HEATR7A (Maestro heat-like repeat-containing protein family member 1) in Homo sapiens

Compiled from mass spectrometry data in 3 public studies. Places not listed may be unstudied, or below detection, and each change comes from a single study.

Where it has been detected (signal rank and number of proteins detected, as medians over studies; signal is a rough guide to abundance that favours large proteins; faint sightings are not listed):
• iPSC-derived microglia  no. 2600 of 6500 (1 study)
• LM2 cells  no. 3100 of 7400 (1 study)
• iPSC-derived astrocytes (Homo sapiens with JC polyomavirus)  no. 3700 of 7600 (1 study)